# Canis lupus FBL Fibrillarin

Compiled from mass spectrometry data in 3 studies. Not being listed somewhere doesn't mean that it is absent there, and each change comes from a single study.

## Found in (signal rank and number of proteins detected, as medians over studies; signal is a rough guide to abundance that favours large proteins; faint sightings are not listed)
- endothelial colony-forming cells | rank 650 of 7200 (1 study)
- SI-6 cells (Canis lupus familiaris with Influenza A virus) | rank 510 of 1300 (1 study)
- MDCK cells (Canis lupus familiaris with Influenza A virus) | rank 550 of 1300 (1 study)

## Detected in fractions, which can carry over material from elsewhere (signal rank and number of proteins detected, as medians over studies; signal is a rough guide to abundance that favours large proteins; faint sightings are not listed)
- dog uterine stromal cells, extracellular vesicles | rank 310 of 2200 (1 study)